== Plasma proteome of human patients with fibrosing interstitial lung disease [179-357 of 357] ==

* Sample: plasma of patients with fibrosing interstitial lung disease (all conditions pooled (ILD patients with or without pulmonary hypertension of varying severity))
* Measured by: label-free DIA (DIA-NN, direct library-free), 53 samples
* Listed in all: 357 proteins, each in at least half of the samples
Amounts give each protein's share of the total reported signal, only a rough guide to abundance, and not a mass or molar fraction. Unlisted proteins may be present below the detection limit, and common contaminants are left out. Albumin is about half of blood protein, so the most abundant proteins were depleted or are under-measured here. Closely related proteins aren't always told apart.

N-acetylmuramoyl-L-alanine amidase (PGLYRP2): 120 ppm; Calpastatin (CAST): 120 ppm, detected in 43 of 53; Collagen alpha-3(VI) chain (COL6A3): 110 ppm; Apolipoprotein F (APOF): 110 ppm; Mannose-binding protein C (MBL2): 110 ppm; Beta-2-microglobulin (B2M): 110 ppm; Glutathione peroxidase 3 (GPX3): 110 ppm; Collectin-11 (COLEC11): 100 ppm; Platelet basic protein (PPBP): 100 ppm, detected in 52 of 53; Complement C1q subcomponent subunit A (C1QA): 100 ppm.
Immunoglobulin heavy variable 5-51 (IGHV5-51): 100 ppm; Vitamin K-dependent protein Z (PROZ): 100 ppm, detected in 51 of 53; Coagulation factor VII (F7): 100 ppm; Pulmonary surfactant-associated protein B (SFTPB): 97 ppm, detected in 52 of 53; Plastin-2 (LCP1): 95 ppm; Immunoglobulin heavy variable 3-64D (IGHV3-64D): 94 ppm, detected in 52 of 53; Phospholipid transfer protein (PLTP): 90 ppm; Fetuin-B (FETUB): 87 ppm; Immunoglobulin heavy variable 3-73 (IGHV3-73): 87 ppm; Immunoglobulin heavy variable 1-2 (IGHV1-2): 84 ppm.
Retinol-binding protein 4 (RBP4): 84 ppm, detected in 51 of 53; Coagulation factor XIII B chain (F13B): 84 ppm; Immunoglobulin lambda variable 3-19 (IGLV3-19): 82 ppm; Platelet glycoprotein Ib alpha chain (GP1BA): 80 ppm; Immunoglobulin heavy variable 1-69 (IGHV1-69): 80 ppm; Vitamin K-dependent protein C (PROC): 78 ppm; Transferrin receptor protein 1 (TFRC): 77 ppm; Immunoglobulin heavy variable 4-4 (IGHV4-4): 76 ppm; Thrombospondin-1 (THBS1): 76 ppm, detected in 52 of 53; Mannan-binding lectin serine protease 2 (MASP2): 75 ppm, detected in 52 of 53.
Vasorin (VASN): 75 ppm; Immunoglobulin lambda variable 1-36 (IGLV1-36): 71 ppm, detected in 51 of 53; Biotinidase (BTD): 70 ppm; Immunoglobulin kappa variable 1-27 (IGKV1-27): 68 ppm, detected in 52 of 53; Intercellular adhesion molecule 2 (ICAM2): 65 ppm, detected in 52 of 53; Immunoglobulin kappa variable 2D-29 (IGKV2D-29): 64 ppm, detected in 52 of 53; Immunoglobulin mu heavy chain (P0DOX6): 63 ppm, detected in 48 of 53; Tenascin-X (TNXB): 63 ppm; Plexin domain-containing protein 2 (PLXDC2): 63 ppm; BPI fold-containing family B member 1 (BPIFB1): 62 ppm, detected in 51 of 53.
Vascular cell adhesion protein 1 (VCAM1): 61 ppm; Laminin subunit alpha-1 (LAMA1): 60 ppm, detected in 52 of 53; Beta-actin-like protein 2 (ACTBL2): 60 ppm, detected in 30 of 53; L-selectin (SELL): 59 ppm; Periostin (POSTN): 58 ppm, detected in 52 of 53; Dopamine beta-hydroxylase (DBH): 58 ppm, detected in 52 of 53; Immunoglobulin heavy variable 1-46 (IGHV1-46): 56 ppm; Complement factor D (CFD): 56 ppm; Interleukin-1 receptor accessory protein (IL1RAP): 53 ppm; Collectin-10 (COLEC10): 53 ppm, detected in 52 of 53.
Immunoglobulin heavy variable 1-3 (IGHV1-3): 52 ppm, detected in 45 of 53; Insulin-like growth factor-binding protein 3 (IGFBP3): 52 ppm, detected in 52 of 53; Cholesteryl ester transfer protein (CETP): 48 ppm; L-lactate dehydrogenase B chain (LDHB): 46 ppm; Neural cell adhesion molecule 1 (NCAM1): 44 ppm, detected in 52 of 53; HLA class I histocompatibility antigen, alpha chain G (HLA-G): 44 ppm, detected in 45 of 53; Properdin (CFP): 43 ppm, detected in 51 of 53; Hemoglobin subunit gamma-1 (HBG1): 43 ppm, detected in 46 of 53; Receptor-type tyrosine-protein phosphatase gamma (PTPRG): 42 ppm; Carbonic anhydrase 2 (CA2): 41 ppm, detected in 52 of 53.
Endoplasmic reticulum chaperone BiP (HSPA5): 40 ppm; Prenylcysteine oxidase 1 (PCYOX1): 39 ppm, detected in 50 of 53; N-acetylglucosamine-1-phosphotransferase subunit gamma (GNPTG): 38 ppm, detected in 51 of 53; Procollagen C-endopeptidase enhancer 1 (PCOLCE): 38 ppm, detected in 52 of 53; Macrophage colony-stimulating factor 1 receptor (CSF1R): 37 ppm, detected in 52 of 53; Neural cell adhesion molecule L1-like protein (CHL1): 37 ppm, detected in 52 of 53; Complement factor H-related protein 5 (CFHR5): 37 ppm; Immunoglobulin kappa variable 1-16 (IGKV1-16): 37 ppm, detected in 49 of 53; Intercellular adhesion molecule 1 (ICAM1): 36 ppm, detected in 52 of 53; Autotaxin (ENPP2): 36 ppm.
Adiponectin (ADIPOQ): 35 ppm, detected in 52 of 53; Mannosyl-oligosaccharide 1,2-alpha-mannosidase IA (MAN1A1): 35 ppm; Receptor-type tyrosine-protein phosphatase eta (PTPRJ): 34 ppm, detected in 52 of 53; Fibulin-5 (FBLN5): 33 ppm, detected in 51 of 53; IgGFc-binding protein (FCGBP): 33 ppm, detected in 51 of 53; 72 kDa type IV collagenase (MMP2): 33 ppm, detected in 48 of 53; Lysozyme C (LYZ): 31 ppm, detected in 52 of 53; Immunoglobulin kappa variable 1D-8 (IGKV1D-8): 31 ppm, detected in 50 of 53; Keratin, type I cytoskeletal 18 (KRT18): 30 ppm, detected in 38 of 53; Actin, aortic smooth muscle (ACTA2/ACTG2): 30 ppm, detected in 49 of 53.
Polymeric immunoglobulin receptor (PIGR): 29 ppm, detected in 50 of 53; Immunoglobulin heavy variable 2-70 (IGHV2-70): 28 ppm, detected in 43 of 53; Poliovirus receptor (PVR): 28 ppm, detected in 52 of 53; Fructose-bisphosphate aldolase A (ALDOA): 28 ppm, detected in 48 of 53; Angiopoietin-related protein 3 (ANGPTL3): 28 ppm, detected in 51 of 53; Immunoglobulin heavy variable 1-24 (IGHV1-24): 25 ppm, detected in 38 of 53; Immunoglobulin kappa variable 1-8 (IGKV1-8): 24 ppm, detected in 48 of 53; Chromogranin-A (CHGA): 24 ppm, detected in 41 of 53; Protein S100-A9 (S100A9): 24 ppm, detected in 48 of 53; Insulin-like growth factor-binding protein 6 (IGFBP6): 24 ppm, detected in 52 of 53.
Cartilage acidic protein 1 (CRTAC1): 22 ppm, detected in 52 of 53; Cell surface glycoprotein MUC18 (MCAM): 22 ppm; L-lactate dehydrogenase A chain (LDHA): 22 ppm, detected in 52 of 53; Extracellular superoxide dismutase [Cu-Zn] (SOD3): 21 ppm, detected in 43 of 53; Prostaglandin-H2 D-isomerase (PTGDS): 21 ppm, detected in 48 of 53; Rab GDP dissociation inhibitor beta (GDI2): 21 ppm, detected in 33 of 53; Multiple inositol polyphosphate phosphatase 1 (MINPP1): 21 ppm, detected in 50 of 53; Proprotein convertase subtilisin/kexin type 9 (PCSK9): 21 ppm, detected in 49 of 53; Aminopeptidase N (ANPEP): 21 ppm, detected in 52 of 53; Endoplasmin (HSP90B1): 20 ppm, detected in 50 of 53.
Immunoglobulin lambda variable 5-45 (IGLV5-45): 19 ppm, detected in 46 of 53; Neuropilin-1 (NRP1): 19 ppm, detected in 52 of 53; Glyceraldehyde-3-phosphate dehydrogenase (GAPDH): 19 ppm, detected in 44 of 53; Spectrin beta chain, erythrocytic (SPTB): 19 ppm, detected in 48 of 53; Cathepsin D (CTSD): 18 ppm, detected in 47 of 53; GTP-binding nuclear protein Ran (RAN): 18 ppm, detected in 41 of 53; Catalase (CAT): 18 ppm, detected in 44 of 53; SPARC-like protein 1 (SPARCL1): 18 ppm, detected in 51 of 53; Noelin (OLFM1): 18 ppm, detected in 51 of 53; Collagen alpha-1(XVIII) chain (COL18A1): 17 ppm, detected in 49 of 53.
Oncoprotein-induced transcript 3 protein (OIT3): 17 ppm, detected in 43 of 53; Immunoglobulin heavy variable 1-18 (IGHV1-18): 16 ppm, detected in 43 of 53; Flavin reductase (NADPH) (BLVRB): 16 ppm, detected in 50 of 53; Band 3 anion transport protein (SLC4A1): 16 ppm, detected in 46 of 53; Cadherin-13 (CDH13): 15 ppm; Peptidyl-prolyl cis-trans isomerase A (PPIA): 15 ppm, detected in 49 of 53; Immunoglobulin heavy variable 2-5 (IGHV2-5): 15 ppm, detected in 36 of 53; Proline-rich acidic protein 1 (PRAP1): 15 ppm, detected in 48 of 53; Mimecan (OGN): 14 ppm, detected in 51 of 53; Angiopoietin-related protein 6 (ANGPTL6): 14 ppm, detected in 47 of 53.
Receptor-type tyrosine-protein phosphatase F (PTPRF): 14 ppm, detected in 34 of 53; Tenascin (TNC): 13 ppm, detected in 49 of 53; Peroxiredoxin-6 (PRDX6): 13 ppm, detected in 46 of 53; Contactin-1 (CNTN1): 13 ppm, detected in 52 of 53; Calreticulin (CALR): 12 ppm, detected in 41 of 53; Immunoglobulin heavy variable 3-23 (IGHV3-23): 12 ppm, detected in 51 of 53; Platelet-activating factor acetylhydrolase (PLA2G7): 12 ppm, detected in 49 of 53; Protein DDI1 homolog 2 (DDI2): 12 ppm, detected in 31 of 53; Integrin beta-1 (ITGB1): 11 ppm, detected in 50 of 53; Ficolin-2 (FCN2): 11 ppm, detected in 46 of 53.
Peptidase inhibitor 16 (PI16): 11 ppm, detected in 48 of 53; Stress-induced-phosphoprotein 1 (STIP1): 11 ppm, detected in 29 of 53; Phosphoglycerate kinase 1 (PGK1): 11 ppm, detected in 41 of 53; Immunoglobulin kappa variable 2-40 (IGKV2-40/IGKV2D-40): 11 ppm, detected in 44 of 53; Target of Nesh-SH3 (ABI3BP): 11 ppm, detected in 47 of 53; Moesin (MSN): 10 ppm, detected in 48 of 53; Cadherin-1 (CDH1): 10 ppm, detected in 43 of 53; Desmoglein-2 (DSG2): 10 ppm, detected in 40 of 53; Immunoglobulin heavy variable 4-30-2 (IGHV4-30-2): 9.9 ppm, detected in 29 of 53; Xaa-Pro dipeptidase (PEPD): 9.7 ppm, detected in 45 of 53.
A disintegrin and metalloproteinase with thrombospondin motifs 13 (ADAMTS13): 9.6 ppm, detected in 38 of 53; Protein HEG homolog 1 (HEG1): 9.4 ppm; Protein S100-A8 (S100A8): 9.2 ppm, detected in 35 of 53; Serpin A11 (SERPINA11): 9.1 ppm, detected in 42 of 53; Myosin-1 (MYH1): 9 ppm, detected in 30 of 53; Amine oxidase [copper-containing] 3 (AOC3): 8.9 ppm, detected in 37 of 53; Nidogen-1 (NID1): 8.8 ppm, detected in 40 of 53; Fructose-bisphosphate aldolase B (ALDOB): 8.6 ppm, detected in 41 of 53; Vascular endothelial growth factor receptor 3 (FLT4): 8.3 ppm, detected in 51 of 53; Pantetheinase (VNN1): 8.2 ppm, detected in 29 of 53.
Leukotriene A-4 hydrolase (LTA4H): 8.1 ppm, detected in 31 of 53; Carboxypeptidase Q (CPQ): 8 ppm, detected in 39 of 53; Bisphosphoglycerate mutase (BPGM): 7.9 ppm, detected in 37 of 53; Spectrin alpha chain, erythrocytic 1 (SPTA1): 7.8 ppm, detected in 39 of 53; Fibrinogen-like protein 1 (FGL1): 7.5 ppm, detected in 43 of 53; CD44 antigen (CD44): 7.3 ppm, detected in 42 of 53; Peroxiredoxin-1 (PRDX1): 6.9 ppm, detected in 37 of 53; Basement membrane-specific heparan sulfate proteoglycan core protein (HSPG2): 6.9 ppm, detected in 44 of 53; Cathepsin Z (CTSZ): 6.9 ppm, detected in 35 of 53; Heat shock cognate 71 kDa protein (HSPA8): 6.7 ppm, detected in 36 of 53.
Apolipoprotein A-V (APOA5): 6.7 ppm, detected in 38 of 53; Gamma-glutamyl hydrolase (GGH): 6.7 ppm, detected in 37 of 53; Hypoxia up-regulated protein 1 (HYOU1): 6.4 ppm, detected in 38 of 53; Protein disulfide-isomerase (P4HB): 5.8 ppm, detected in 38 of 53; Creatine kinase M-type (CKM): 5.7 ppm, detected in 28 of 53; 14-3-3 protein epsilon (YWHAE): 5.4 ppm, detected in 34 of 53; Voltage-dependent calcium channel subunit alpha-2/delta-1 (CACNA2D1): 4.5 ppm, detected in 35 of 53; Angiotensin-converting enzyme (ACE): 4.5 ppm, detected in 30 of 53; Tropomyosin alpha-3 chain (TPM3/TPM1): 4.4 ppm, detected in 28 of 53; Immunoglobulin kappa variable 2D-30 (IGKV2D-30): 4.3 ppm, detected in 29 of 53.
Immunoglobulin lambda variable 6-57 (IGLV6-57): 4.2 ppm, detected in 28 of 53; Immunoglobulin superfamily containing leucine-rich repeat protein (ISLR): 4.1 ppm, detected in 28 of 53; Prolow-density lipoprotein receptor-related protein 1 (LRP1): 4 ppm, detected in 33 of 53; Immunoglobulin heavy variable 3-9 (IGHV3-9): 4 ppm, detected in 27 of 53; Vinculin (VCL): 3.4 ppm, detected in 36 of 53; Triosephosphate isomerase (TPI1): 3.3 ppm, detected in 28 of 53; 14-3-3 protein zeta/delta (YWHAZ): 3 ppm, detected in 28 of 53; Di-N-acetylchitobiase (CTBS): 2.4 ppm, detected in 34 of 53; Insulin-like growth factor-binding protein 5 (IGFBP5): 1.2 ppm, detected in 27 of 53.